## RTNLB13 (Reticulon-like protein B13), Arabidopsis thaliana

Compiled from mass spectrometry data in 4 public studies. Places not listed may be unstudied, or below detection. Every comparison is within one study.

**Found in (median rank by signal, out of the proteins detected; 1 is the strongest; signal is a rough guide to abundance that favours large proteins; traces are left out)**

- dry seed; rank 350 of 2800 (1 study)
- seed; rank 460 of 4400 (2 studies, 410 to 510)

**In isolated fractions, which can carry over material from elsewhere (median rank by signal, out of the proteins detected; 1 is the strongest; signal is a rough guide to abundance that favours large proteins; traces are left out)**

- seed, polysomes; rank 170 of 5300 (1 study)
- seed, monosomes; rank 680 of 6300 (1 study)

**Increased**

- seeds of Arabidopsis thaliana accession Cvi-0 vs seeds of Arabidopsis thaliana accession Col-0; Cvi-0 vs Col-0, imbibed seeds, monosomal fraction: 2.3-fold (n=3)
- seeds of Arabidopsis thaliana accession Cvi-0 vs seeds of Arabidopsis thaliana accession Col-0; Cvi-0 vs Col-0, imbibed seeds, polysomal fraction: 2.1-fold (n=3)

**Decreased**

- seeds of Arabidopsis thaliana accession Col-0; imbibed (48 h) vs freshly harvested seeds, polysomal fraction: 4.2-fold (n=3)